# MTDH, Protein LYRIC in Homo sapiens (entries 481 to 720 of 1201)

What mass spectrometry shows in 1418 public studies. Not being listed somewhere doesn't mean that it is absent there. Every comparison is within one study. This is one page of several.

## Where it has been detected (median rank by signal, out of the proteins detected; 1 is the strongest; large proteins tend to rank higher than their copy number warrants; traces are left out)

* colon goblet cells	#1400 of 6800 (1 study)
* QBI-293 cells	#1400 of 7000 (1 study)
* A549-ACE2 cells (Homo sapiens with Severe acute respiratory syndrome coronavirus 2)	#1300 of 5700 (3 studies, 780 to 1600)
* DAOY cells	#1300 of 5900 (2 studies, 1100 to 1400)
* cytotrophoblast progenitor cells	#910 of 2900 (1 study)
* blood platelets	#860 of 2600 (4 studies, 640 to 1100)
* hCMEC/D3 cells	#1200 of 5500 (2 studies, 1100 to 1400)
* Burkitt lymphoma tumor	#1200 of 4900 (1 study)
* fibroblastic foci	#760 of 2000 (2 studies, 670 to 840)
* bone marrow	#1000 of 3800 (2 studies, 830 to 1300)
* jejunal enterocytes	#1300 of 6200 (1 study)
* A549 cells (Homo sapiens with Influenza B virus)	#1200 of 5300 (1 study)
* neural retina	#490 of 810 (1 study)
* induced pluripotent stem cells	#1500 of 7300 (17 studies, middle half 1100 to 2100)
* PeTa cells	#1000 of 3700 (1 study)
* kidney organoids	#1100 of 3800 (2 studies, 1000 to 1100)
* neuroepithelial stem cells	#980 of 3200 (1 study)
* medulloblastoma	#1500 of 7700 (2 studies, 1400 to 1700)
* prefrontal cortex	#1600 of 8500 (1 study)
* muscle-tendon tissue	#940 of 3000 (1 study)
* intestinal organoids	#590 of 1200 (2 studies, 510 to 680)
* iPSC-derived cardioids	#1200 of 4600 (1 study)
* epidermis	#850 of 2400 (2 studies, 550 to 1200)
* MelJuSo cells	#1200 of 5000 (2 studies, 990 to 1500)
* trophectoderm-like cells	#1600 of 8600 (1 study)
* RD cells	#1500 of 7700 (2 studies, 1500 to 1600)
* cortical organoids	#1200 of 4900 (4 studies, 630 to 1500)
* myoblasts	#900 of 2700 (2 studies, 830 to 970)
* CCRF-CEM cells	#1100 of 3600 (1 study)
* Ramos cells	#1200 of 4500 (5 studies, 560 to 1200)
* H4 cells	#1300 of 5100 (1 study)
* epithelial cells	#940 of 2900 (1 study)
* colorectal tumor	#1100 of 4000 (5 studies, 860 to 1900)
* pluripotent stem cell-derived neurons	#1100 of 4100 (1 study)
* Capan-2 cells	#1100 of 3700 (2 studies, 840 to 1300)
* cardiac fibroblasts	#990 of 3200 (2 studies, 930 to 1100)
* WM-266-4 cells	#870 of 2500 (1 study)
* iPSC-derived cardiac cells	#1500 of 6800 (1 study)
* brown adipocytes	#970 of 3100 (1 study)
* CaOV3 cells	#1300 of 5000 (1 study)
* embryonic stem cells	#1500 of 7100 (6 studies, 970 to 2000)
* urinary bladder	#1200 of 4600 (1 study)
* amniotic fluid cells	#920 of 2700 (1 study)
* A549 cells (Homo sapiens with Severe acute respiratory syndrome coronavirus 2)	#1100 of 4100 (4 studies, 540 to 1400)
* MIA PaCa-2 cells	#1300 of 5600 (10 studies, middle half 890 to 1500)
* intestinal epithelial cell monolayers	#1300 of 5500 (1 study)
* HGEK-16 gingival keratinocytes	#990 of 3100 (1 study)
* RERF-LC-KJ cells	#1000 of 3300 (1 study)
* skin	#1200 of 4200 (6 studies, 610 to 2000)
* KM12L4a cells	#1400 of 5600 (1 study)
* SUP-T1 cells	#940 of 2700 (2 studies, 910 to 960)
* NCI-H1975 cells	#1300 of 5500 (2 studies, 1300 to 1400)
* gastric tumor tissue	#700 of 1500 (1 study)
* RPTEC/TERT1 cells	#1100 of 4000 (1 study)
* HSB-2 cells	#1000 of 3300 (1 study)
* MM.1S cells	#1400 of 5600 (8 studies, middle half 1200 to 2100)
* P12-ICHIKAWA cells	#1000 of 3300 (1 study)
* 786-O cells	#740 of 1600 (3 studies, 350 to 1100)
* HFF-1 cells	#1300 of 4700 (4 studies, 740 to 2300)
* differentiated neurons	#1000 of 3200 (1 study)
* medulloblastoma tumor	#1700 of 8300 (1 study)
* prostate	#1300 of 4700 (2 studies, 860 to 1700)
* naive T cells	#1400 of 5400 (1 study)
* lung	#1100 of 3400 (9 studies, middle half 860 to 1500)
* regulatory T cells	#1000 of 3100 (1 study)
* cerebral cortex	#1400 of 5500 (4 studies, 1300 to 1900)
* SUIT-2 cells	#940 of 2500 (1 study)
* patient-derived glioblastoma cells	#1200 of 4100 (1 study)
* KCNR cells	#1800 of 8700 (1 study)
* liver microtissues	#690 of 1300 (1 study)
* HGEK-16 gingival keratinocytes (Homo sapiens with Aggregatibacter aphrophilus with Aggregatibacter actinomycetemcomitans)	#1100 of 3300 (1 study)
* SW1710 cells	#960 of 2500 (1 study)
* transplanted colon organoids	#1300 of 4700 (1 study)
* intestinal organoid monolayers (Homo sapiens with microbial community)	#1500 of 6300 (1 study)
* HGEK-16 gingival keratinocytes (Homo sapiens with Aggregatibacter actinomycetemcomitans)	#1100 of 3300 (1 study)
* C3A cells	#1100 of 3400 (1 study)
* CD3+ T cells	#1100 of 3100 (1 study)
* HCC38 cells	#600 of 960 (1 study)
* mitral valve	#1000 of 3000 (1 study)
* memory T cells	#1400 of 5500 (1 study)
* thyroid gland	#1200 of 4000 (3 studies, 840 to 1400)
* NT2 cells	#1500 of 6100 (2 studies, 1300 to 1700)
* carotid atherosclerotic plaque	#1100 of 3000 (2 studies, 660 to 1500)
* brain microvascular endothelial cells	#1400 of 4900 (5 studies, 860 to 1500)
* CHLA-266 cells	#1000 of 2700 (1 study)
* LS174T cells	#1300 of 4700 (2 studies, 800 to 1900)
* LX-2 cells	#1700 of 7300 (2 studies, 1300 to 2000)
* NCI-H838 cells	#1100 of 3100 (1 study)
* NIH:OVCAR-3 cells	#1400 of 4900 (1 study)
* lung airway cells	#750 of 1500 (1 study)
* HMEC-1 cells	#1100 of 3300 (1 study)
* conventional CD4+ T cells	#1100 of 3000 (1 study)
* HPAF-II cells	#1000 of 2700 (3 studies, 760 to 1200)
* SNU-387 cells	#1600 of 6300 (2 studies, 1300 to 1800)
* podocytes	#1000 of 2700 (2 studies, 860 to 1200)
* hepatocyte spheroids	#1100 of 3200 (3 studies, 1000 to 1600)
* OECM-1 cells	#1600 of 6700 (1 study)
* RPE1 cells	#1400 of 5100 (2 studies, 1300 to 1600)
* limbal epithelial stem cells	#1300 of 4100 (1 study)
* pancreatic stroma	#890 of 2000 (1 study)
* AC16 cells	#1600 of 6500 (2 studies, 1500 to 1700)
* HFE cells	#820 of 1700 (1 study)
* meningioma	#800 of 1600 (2 studies, 540 to 1100)
* BJ-5ta cells	#1600 of 6400 (1 study)
* sonicate fluid	#1000 of 2700 (1 study)
* aortic valve	#1200 of 3800 (1 study)
* ECRF24 cells	#1200 of 3300 (1 study)
* DU145 cells	#1600 of 6200 (2 studies, 1400 to 1800)
* HPB-ALL cells	#1100 of 3200 (1 study)
* hippocampal graft (Homo sapiens with Mus musculus)	#1800 of 7600 (1 study)
* LN-18 cells	#960 of 2300 (1 study)
* BJ fibroblasts	#1000 of 2500 (1 study)
* B-ALL cells	#870 of 1800 (1 study)
* epithelium overlying fibroblastic foci	#1000 of 2500 (1 study)
* nasal epithelium ALI culture	#1300 of 4300 (1 study)
* skeletal muscle myotubes	#1200 of 3400 (2 studies, 1000 to 1400)
* nasal epithelium ALI culture (Homo sapiens with Severe acute respiratory syndrome coronavirus 2)	#1300 of 4300 (1 study)
* glomerulus	#880 of 1800 (4 studies, 660 to 1200)
* PEER cells	#1200 of 3400 (1 study)
* diffuse intrinsic pontine glioma cells	#1200 of 3300 (1 study)
* pancreatic tumor stroma	#900 of 1900 (1 study)
* Hs 766T cells	#1100 of 2700 (1 study)
* amnion	#950 of 2100 (1 study)
* CHME3 cells	#1300 of 3800 (1 study)
* SeAx cells	#1200 of 3500 (1 study)
* myotubes	#1000 of 2500 (3 studies, 820 to 1100)
* keratinocytes	#1300 of 4100 (6 studies, 610 to 2000)
* OVCAR-8 cells	#1600 of 6000 (3 studies, 1600 to 1700)
* Purkinje cells	#1200 of 3400 (1 study)
* HEK293T cells (Homo sapiens with Severe acute respiratory syndrome coronavirus 2)	#1500 of 5200 (1 study)
* endometrial organoids	#680 of 1100 (1 study)
* MKL-1 cells (Homo sapiens with Merkel cell polyomavirus)	#1300 of 3900 (1 study)
* iPSC-derived microglia	#1400 of 4800 (4 studies, 720 to 2000)
* thoracic aorta	#1700 of 6800 (1 study)
* SK-N-SH cells	#1200 of 3300 (1 study)
* jejunal mucosa	#1700 of 6400 (1 study)
* adipose tissue mast cells	#1100 of 3000 (1 study)
* BEAS-2B cells	#1500 of 5100 (2 studies, 1400 to 1600)
* small airway	#1100 of 2600 (1 study)
* head and neck squamous cell carcinoma tumor	#2000 of 9200 (1 study)
* mature scar	#800 of 1400 (1 study)
* thymus	#1200 of 3100 (1 study)
* midbrain organoids	#1400 of 4400 (2 studies, 1300 to 1500)
* Caki-1 cells	#1000 of 2200 (3 studies, 840 to 1800)
* MDA-MB-468 cells	#1600 of 5600 (5 studies, 860 to 2200)
* Caco-2 cells (Homo sapiens with Severe acute respiratory syndrome coronavirus 2)	#1500 of 5100 (4 studies, 870 to 1700)
* brain organoids (Homo sapiens with Oropouche virus)	#1600 of 5200 (1 study)
* stem cell-derived cerebral organoids	#1600 of 5600 (1 study)
* BxPC-3 cells	#1300 of 3300 (3 studies, 1100 to 1300)
* intracellular in epithelial cells (Pseudomonas aeruginosa with Homo sapiens)	#1400 of 4200 (1 study)
* CFPAC-1 cells	#1000 of 2300 (1 study)
* dental pulp stem cells	#1400 of 4400 (1 study)
* hematopoietic stem cells	#1300 of 3500 (1 study)
* alveolar type 2 epithelial cells	#1100 of 2600 (1 study)
* A549-ACE2 cells (Homo sapiens with Severe acute respiratory syndrome-related coronavirus)	#1700 of 5700 (1 study)
* AGS cells	#1600 of 5300 (3 studies, 1500 to 1600)
* OCI-Ly1 cells	#2000 of 7900 (1 study)
* myospheres	#1100 of 2500 (1 study)
* right atrium	#1600 of 5200 (2 studies, 1400 to 1800)
* cortical plate	#1100 of 2600 (1 study)
* DLD-1 cells	#1400 of 3800 (9 studies, middle half 920 to 1700)
* MO3.13 cells	#1100 of 2400 (2 studies, 480 to 1700)
* esophageal epithelium	#1100 of 2500 (1 study)
* anus	#1200 of 2600 (1 study)
* MD55A3 cells	#2000 of 7700 (1 study)
* adipocytes	#1400 of 3700 (2 studies, 660 to 2100)
* ovary	#1400 of 3600 (2 studies, 1300 to 1400)
* RCC4 cells	#1800 of 6300 (1 study)
* occipital artery	#1500 of 4200 (1 study)
* SCC-25 cells	#1300 of 3300 (1 study)
* perirhinal cortex	#1600 of 4900 (1 study)
* Ewing sarcoma cells	#2000 of 7300 (1 study)
* skeletal muscle fibers	#1200 of 2800 (2 studies)
* mammary epithelial and breast cancer cell lines	#1500 of 4300 (1 study)
* ALL-SIL cells	#1300 of 3300 (1 study)
* LOUCY cells	#1400 of 3600 (1 study)
* pancreatic duct-like organoids	#1700 of 5200 (2 studies, 1600 to 1700)
* MUTZ-3 cells	#1500 of 4200 (1 study)
* substantia nigra	#1600 of 5000 (2 studies, 1600 to 1700)
* pancreatic β-like cell spheroids	#1100 of 2400 (1 study)
* circulating osteoprogenitor cells	#1200 of 2900 (1 study)
* Caki-2 cells	#1300 of 3300 (1 study)
* entorhinal cortex	#1600 of 4800 (1 study)
* pancreatic ductal adenocarcinoma xenograft (Homo sapiens with Mus musculus)	#1200 of 2800 (1 study)
* vertebra	#1800 of 5700 (1 study)
* stratum corneum	#1400 of 3500 (1 study)
* Flp-In 293 cells	#2100 of 7700 (1 study)
* ACHN cells	#1400 of 3400 (1 study)
* BeWo b30 cells	#1500 of 4000 (1 study)
* brainstem organoids	#1300 of 3000 (1 study)
* ventricular zone	#1200 of 2600 (1 study)
* OVSAHO cells	#1700 of 5000 (1 study)
* GP2d cells	#1900 of 6200 (1 study)
* U2OS cells	#1700 of 5000 (19 studies, middle half 1300 to 2000)
* frontal cortex	#1800 of 5500 (2 studies, 1500 to 2100)
* CA1 region of hippocampus	#1800 of 5300 (1 study)
* induced hepatocytes	#1900 of 5900 (1 study)
* olfactory mucosa	#1400 of 3300 (1 study)
* H4 neuroglioma cells	#1400 of 3500 (1 study)
* BT-474 cells	#1900 of 5800 (4 studies, 1700 to 2400)
* OCI cells	#1300 of 2900 (1 study)
* premotor cortex	#1500 of 3700 (1 study)
* pancreatic ductal adenocarcinoma cells	#940 of 1400 (1 study)
* kidney cortex	#1400 of 3100 (3 studies, 130 to 2100)
* HSC-6 cells	#1400 of 3200 (1 study)
* Expi293F cells	#1400 of 3400 (1 study)
* WPMY-1 cells	#1400 of 3100 (1 study)
* iPS cells	#1400 of 3400 (5 studies, 760 to 2100)
* KARPAS-45 cells	#1500 of 3400 (1 study)
* HFF-1 cells (Homo sapiens with Monkeypox virus)	#1400 of 3000 (1 study)
* NCH82 cells	#1300 of 2600 (1 study)
* Caco-2 cells	#1800 of 5200 (5 studies, 1300 to 3700)
* tumor interstitial fluid	#1200 of 2200 (1 study)
* Huh7 cells (Homo sapiens with Dengue virus)	#1100 of 1800 (1 study)
* pluripotent stem cells	#1900 of 5600 (1 study)
* IMR-90 cells	#2200 of 7500 (1 study)
* choroid plexus organoids	#2000 of 6300 (1 study)
* organotypic epidermis	#2100 of 6700 (1 study)
* skin mast cells	#1400 of 2900 (1 study)
* iPSC-derived myoblasts	#2000 of 5700 (1 study)
* skull	#1900 of 5100 (1 study)
* heart left ventricle	#1700 of 4300 (4 studies, 1100 to 2100)
* OV81.2 cells	#2200 of 7200 (1 study)
* BT40 cells	#1800 of 4600 (1 study)
* kidney	#1600 of 3600 (6 studies, 1100 to 2200)
* AC16 cells (Homo sapiens with Severe acute respiratory syndrome coronavirus 2)	#1700 of 4400 (1 study)
* SK-N-SH cells (Homo sapiens with Japanese encephalitis virus)	#1500 of 3200 (1 study)
* dorsolateral prefrontal cortex	#1400 of 2800 (1 study)
* hippocampus	#1700 of 4200 (3 studies, 1200 to 2200)
* HCC1937 cells	#1700 of 4100 (1 study)
* HepaRG cells	#1200 of 2200 (3 studies, 1200 to 1400)
* femoral artery	#1600 of 3600 (1 study)
* cerebellum	#1600 of 3700 (3 studies, 1300 to 1800)
* HBLAK cells	#1300 of 2400 (1 study)
* SU-DIPGXIII cells	#1400 of 2600 (1 study)
* right atrial appendage	#1700 of 3900 (1 study)
* high-grade glioma	#1600 of 3500 (2 studies, 1300 to 1800)
* cardiac microtissue	#1500 of 3300 (1 study)
* bronchoalveolar lavage fluid	#1500 of 3300 (2 studies, 1100 to 1900)
* frontal lobe	#1400 of 3000 (1 study)